Title: ATP synthase subunit gamma, mitochondrial (LOC_Os10g17280) in Oryza sativa

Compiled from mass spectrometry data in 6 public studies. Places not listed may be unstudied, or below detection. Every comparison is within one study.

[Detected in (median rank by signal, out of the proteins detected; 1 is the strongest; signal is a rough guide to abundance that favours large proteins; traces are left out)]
leaf (Oryza sativa with Magnaporthe oryzae) — rank 190 of 2300 (1 study)
anther — rank 180 of 1700 (1 study)
leaf — rank 360 of 2200 (4 studies, 92 to 1000)
shoot (Oryza sativa with Rhizoctonia solani) — rank 520 of 4300 (1 study)
shoot — rank 570 of 4300 (1 study)

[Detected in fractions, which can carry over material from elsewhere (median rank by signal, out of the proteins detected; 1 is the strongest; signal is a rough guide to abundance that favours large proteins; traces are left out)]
shoot, extracellular vesicles — rank 840 of 3900 (1 study)